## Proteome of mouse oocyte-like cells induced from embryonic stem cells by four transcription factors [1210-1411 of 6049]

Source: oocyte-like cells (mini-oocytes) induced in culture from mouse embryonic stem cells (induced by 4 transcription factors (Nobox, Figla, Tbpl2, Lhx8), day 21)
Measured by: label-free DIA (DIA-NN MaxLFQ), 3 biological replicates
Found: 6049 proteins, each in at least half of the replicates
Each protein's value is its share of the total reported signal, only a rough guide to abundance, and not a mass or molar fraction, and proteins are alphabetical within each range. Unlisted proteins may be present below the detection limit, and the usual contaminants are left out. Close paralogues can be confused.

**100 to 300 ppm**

| gene | protein |
| --- | --- |
| Abcb6 | ATP-binding cassette sub-family B member 6 |
| Aplf | Aprataxin and PNK-like factor |
| Aplp2 | Amyloid beta precursor like protein 2 |
| Arfip1 | Arfaptin-1 |
| Arih1 | E3 ubiquitin-protein ligase ARIH1 |
| Armc8 | Armadillo repeat-containing protein 8 |
| Atp2b1 | Plasma membrane calcium-transporting ATPase 1 |
| Brcc3 | Lys-63-specific deubiquitinase BRCC36 |
| Cstf3 | Cleavage stimulation factor subunit 3 |
| Cutc | Copper homeostasis protein cutC homolog |
| Dap3 | Small ribosomal subunit protein mS29 |
| Dhps | Deoxyhypusine synthase |
| Epb41l2 | Band 4.1-like protein 2 |
| Fip1l1 | Pre-mRNA 3'-end-processing factor FIP1 |
| Glrx5 | Glutaredoxin-related protein 5, mitochondrial |
| Glyr1 | Cytokine-like nuclear factor N-PAC |
| Gsta4 | Glutathione S-transferase A4 |
| Hdac6 | Protein deacetylase HDAC6 |
| Hip1r | Huntingtin-interacting protein 1-related protein |
| Impdh1 | Inosine-5'-monophosphate dehydrogenase |
| Lmna | Prelamin-A/C |
| Mctp2 | Multiple C2 and transmembrane domain-containing protein 2 |
| Me2 | NAD-dependent malic enzyme, mitochondrial |
| Nopchap1 | NOP protein chaperone 1 |
| Npc1 | NPC intracellular cholesterol transporter 1 |
| Pdcd10 | Programmed cell death protein 10 |
| Pelp1 | Proline-, glutamic acid- and leucine-rich protein 1 |
| Pex14 | Peroxisomal membrane protein PEX14 |
| Pigs | GPI-anchor transamidase component PIGS |
| Ppp1ca | Serine/threonine-protein phosphatase PP1-alpha catalytic subunit |
| Ppwd1 | Peptidylprolyl isomerase domain and WD repeat-containing protein 1 |
| Prpf3 | U4/U6 small nuclear ribonucleoprotein Prp3 |
| Prpf6 | Pre-mRNA-processing factor 6 |
| Psmg4 | Proteasome assembly chaperone 4 |
| Rbfox2 | RNA binding protein fox-1 homolog 2 |
| Rpl8 | Large ribosomal subunit protein uL2 |
| S2bpcox16 | Cytochrome c oxidase assembly protein COX16 homolog, mitochondrial |
| Setd3 | Actin-histidine N-methyltransferase |
| Snrpg | Small nuclear ribonucleoprotein G |
| Spop | Speckle-type POZ protein |
| Sptbn1 | Spectrin beta chain, non-erythrocytic 1 |
| Srsf10 | Serine/arginine-rich splicing factor 10 |
| Stk31 | Serine/threonine-protein kinase 31 |
| Tm9sf4 | Transmembrane 9 superfamily member 4 |
| Tmx1 | Thioredoxin-related transmembrane protein 1 |
| Tubg1 | Tubulin gamma-1 chain |
| Uba2 | SUMO-activating enzyme subunit 2 |
| Ufc1 | Ubiquitin-fold modifier-conjugating enzyme 1 |
| Upf2 | Regulator of nonsense transcripts 2 |
| Vps52 | Vacuolar protein sorting-associated protein 52 homolog |
| Wdr5 | WD repeat domain 5 |
| Wdr77 | Methylosome protein WDR77 |
| Yars2 | Tyrosine--tRNA ligase, mitochondrial |

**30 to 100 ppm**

| gene | description |
| --- | --- |
| Acin1 | Apoptotic chromatin condensation inducer in the nucleus |
| Acox3 | Peroxisomal acyl-coenzyme A oxidase 3 |
| Actr1a | Alpha-centractin |
| Alg2 | Alpha-1,3/1,6-mannosyltransferase ALG2 |
| Ankmy2 | Ankyrin repeat and MYND domain-containing protein 2 |
| Anxa11 | Annexin A11 |
| Arfgef1 | Brefeldin A-inhibited guanine nucleotide-exchange protein 1 |
| Asph | Aspartyl/asparaginyl beta-hydroxylase |
| Atp1b1 | Sodium/potassium-transporting ATPase subunit beta-1 |
| Bcl2l13 | Bcl-2-like protein 13 |
| Bco1 | Beta,beta-carotene 15,15'-dioxygenase |
| Bcs1l | Mitochondrial chaperone BCS1 |
| Bnc1 | Zinc finger protein basonuclin-1 |
| Borcs5 | BLOC-1-related complex subunit 5 |
| Btaf1 | B-TFIID TATA-box binding protein associated factor 1 |
| Bub3 | Mitotic checkpoint protein BUB3 |
| Caprin2 | Caprin-2 |
| Casp6 | Caspase-6 |
| Ccdc88c | Protein Daple |
| Cct6b | T-complex protein 1 subunit zeta-2 |
| Cd2bp2 | CD2 antigen cytoplasmic tail-binding protein 2 |
| Cdc5l | Cell division cycle 5-like protein |
| Cdh3 | Cadherin-3 |
| Cebpz | CCAAT/enhancer-binding protein zeta |
| Chd4 | Chromodomain-helicase-DNA-binding protein 4 |
| Chid1 | Chitinase domain-containing protein 1 |
| Clns1a | Methylosome subunit pICln |
| Cmas | N-acylneuraminate cytidylyltransferase |
| Commd3 | COMM domain-containing protein 3 |
| Cops3 | COP9 signalosome complex subunit 3 |
| Crbn | Protein cereblon |
| Cryl1 | Lambda-crystallin homolog |
| Cyp46a1 | Cholesterol 24-hydroxylase |
| Dnajc10 | DnaJ homolog subfamily C member 10 |
| Drap1 | Dr1-associated corepressor |
| Dtx2 | Probable E3 ubiquitin-protein ligase DTX2 |
| Dusp12 | Dual specificity protein phosphatase 12 |
| Eef1e1 | Eukaryotic translation elongation factor 1 epsilon-1 |
| Efl1 | Elongation factor-like GTPase 1 |
| Eif2b4 | Translation initiation factor eIF2B subunit delta |
| Elac2 | Zinc phosphodiesterase ELAC protein 2 |
| Fam221a | Protein FAM221A |
| Fam98b | Protein FAM98B |
| Fam98c | Family with sequence similarity 98, member C |
| Farp1 | FERM, ARHGEF and pleckstrin domain-containing protein 1 |
| Farp2 | FERM, ARHGEF and pleckstrin domain-containing protein 2 |
| Farsa | Phenylalanine--tRNA ligase alpha subunit |
| Fbxo38 | F-box only protein 38 |
| Fbxw15 | F-box/WD repeat-containing protein 15 |
| Fdps | Farnesyl pyrophosphate synthase |
| Ftdc2 | Ferritin |
| Get4 | Golgi to ER traffic protein 4 homolog |
| Glod4 | Glyoxalase domain-containing protein 4 |
| Gstm2 | Glutathione S-transferase Mu 2 |
| Gstz1 | Maleylacetoacetate isomerase |
| Hbb-y | Hemoglobin subunit epsilon-Y2 |
| Hectd3 | E3 ubiquitin-protein ligase HECTD3 |
| Hgh1 | Protein HGH1 homolog |
| Hgs | Hepatocyte growth factor-regulated tyrosine kinase substrate |
| Hnrnph1 | Heterogeneous nuclear ribonucleoprotein H |
| Ifi30 | Gamma-interferon-inducible lysosomal thiol reductase |
| Ivd | Isovaleryl-CoA dehydrogenase, mitochondrial |
| Jakmip1 | Janus kinase and microtubule-interacting protein 1 |
| Khdrbs3 | KH domain-containing, RNA-binding, signal transduction-associated protein 3 |
| Kpna6 | Importin subunit alpha-7 |
| Kyat3 | Kynurenine--oxoglutarate transaminase 3 |
| L2hgdh | L-2-hydroxyglutarate dehydrogenase, mitochondrial |
| Lmo7 | LIM domain only 7 |
| Lnpep | Leucyl-cystinyl aminopeptidase |
| Map1s | Microtubule-associated protein 1S |
| Mcm7 | DNA replication licensing factor MCM7 |
| Metap2 | Methionine aminopeptidase 2 |
| Mgat4a | Alpha-1,3-mannosyl-glycoprotein 4-beta-N-acetylglucosaminyltransferase A |
| Mlycd | Malonyl-CoA decarboxylase, mitochondrial |
| Mrpl28 | Large ribosomal subunit protein bL28m |
| Msh6 | DNA mismatch repair protein Msh6 |
| Mtfr1l | Mitochondrial fission regulator 1-like |
| Naa15 | N-alpha-acetyltransferase 15, NatA auxiliary subunit |
| Nacc1 | Nucleus accumbens-associated protein 1 |
| Ndufaf3 | NADH dehydrogenase [ubiquinone] 1 alpha subcomplex assembly factor 3 |
| Ndufaf4 | NADH dehydrogenase [ubiquinone] 1 alpha subcomplex assembly factor 4 |
| Nlrp4a | NACHT, LRR and PYD domains-containing protein 4A |
| Nlrp4b | NACHT, LRR and PYD domains-containing protein 4B |
| Nlrp9b | NACHT, LRR and PYD domains-containing protein 9B |
| Nrdc | Nardilysin |
| Nudcd2 | NudC domain-containing protein 2 |
| Numa1 | Nuclear mitotic apparatus protein 1 |
| Parg | Poly(ADP-ribose) glycohydrolase |
| Pik3r1 | Phosphatidylinositol 3-kinase regulatory subunit alpha |
| Ppil4 | Peptidyl-prolyl cis-trans isomerase-like 4 |
| Prrc1 | Protein PRRC1 |
| Psmb5 | Proteasome subunit beta type-5 |
| Rab10 | Ras-related protein Rab-10 |
| Rab4b | Ras-related protein Rab-4B |
| Rab5b | Ras-related protein Rab-5B |
| Rab8a | Ras-related protein Rab-8A |
| Rac1 | Ras-related C3 botulinum toxin substrate 1 |
| Rad23b | UV excision repair protein RAD23 homolog B |
| Rars2 | Probable arginine--tRNA ligase, mitochondrial |
| Rbm25 | RNA-binding protein 25 |
| Relch | RAB11-binding protein RELCH |
| Rflnb | Refilin-B |
| Rhot1 | Mitochondrial Rho GTPase 1 |
| Rnf11 | RING finger protein 11 |
| Rps17 | Small ribosomal subunit protein eS17 |
| Rtn4ip1 | NAD(P)H oxidoreductase RTN4IP1, mitochondrial |
| Rusf1 | RUS family member 1 |
| Sae1 | SUMO-activating enzyme subunit 1 |
| Samhd1 | Deoxynucleoside triphosphate triphosphohydrolase SAMHD1 |
| Scamp1 | Secretory carrier-associated membrane protein 1 |
| Scamp3 | Secretory carrier-associated membrane protein 3 |
| Sccpdh | Saccharopine dehydrogenase-like oxidoreductase |
| Sdhb | Succinate dehydrogenase [ubiquinone] iron-sulfur subunit, mitochondrial |
| Sdhc | Succinate dehydrogenase cytochrome b560 subunit, mitochondrial |
| Sec13 | Protein SEC13 homolog |
| Sel1l | Protein sel-1 homolog 1 |
| Slc25a15 | Mitochondrial ornithine transporter 1 |
| Slc25a3 | Solute carrier family 25 member 3 |
| Slc25a35 | Solute carrier family 25 member 35 |
| Smap1 | Stromal membrane-associated protein 1 |
| Smarca4 | SWI/SNF-related matrix-associated actin-dependent regulator of chromatin subfamily A member 4 |
| Snap29 | Synaptosomal-associated protein 29 |
| Snf8 | Vacuolar-sorting protein SNF8 |
| Spc25 | Kinetochore protein Spc25 |
| Spryd4 | SPRY domain-containing protein 4 |
| Srrd | SRR1-like protein |
| Srsf6 | Serine/arginine-rich splicing factor 6 |
| Stau2 | Double-stranded RNA-binding protein Staufen homolog 2 |
| Synj1 | Synaptojanin-1 |
| Syvn1 | E3 ubiquitin-protein ligase synoviolin |
| Tcea1 | Transcription elongation factor A protein 1 |
| Tdrkh | Tudor and KH domain-containing protein |
| Thnsl1 | Threonine synthase-like 1 |
| Thrap3 | Thyroid hormone receptor-associated protein 3 |
| Timm13 | Mitochondrial import inner membrane translocase subunit Tim13 |
| Tmpo | Lamina-associated polypeptide 2, isoforms beta/delta/epsilon/gamma |
| Ttk | Dual specificity protein kinase TTK |
| Tubb3 | Tubulin beta-3 chain |
| Tusc3 | Dolichyl-diphosphooligosaccharide--protein glycosyltransferase subunit TUSC3 |
| Ubap2l | Ubiquitin-associated protein 2-like |
| Ube2l3 | Ubiquitin-conjugating enzyme E2 L3 |
| Ubr3 | E3 ubiquitin-protein ligase UBR3 |
| Uchl3 | Ubiquitin carboxyl-terminal hydrolase isozyme L3 |
| Uqcc1 | Ubiquinol-cytochrome c reductase complex assembly factor 1 |
| Usp4 | Ubiquitin carboxyl-terminal hydrolase 4 |
| Usp8 | Ubiquitin carboxyl-terminal hydrolase 8 |
| Vps4b | Vacuolar protein sorting-associated protein 4B |
| Washc4 | WASH complex subunit 4 |
| Zfp217 | Zinc finger protein 217 |